**I79_022277, Nuclease-sensitive element-binding protein 1 in Cricetulus griseus**

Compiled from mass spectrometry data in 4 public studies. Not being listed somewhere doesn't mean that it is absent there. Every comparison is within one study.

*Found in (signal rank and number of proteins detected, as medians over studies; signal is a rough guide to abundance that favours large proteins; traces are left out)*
- CHO-K1GS cells	#56 of 4700 (1 study)
- CHO-K1 cells	#350 of 4400 (3 studies, 74 to 1100)

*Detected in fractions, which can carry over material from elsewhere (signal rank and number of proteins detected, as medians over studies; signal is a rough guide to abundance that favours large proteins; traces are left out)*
- CHO cells, subcellular fractions pooled	#680 of 4600 (1 study)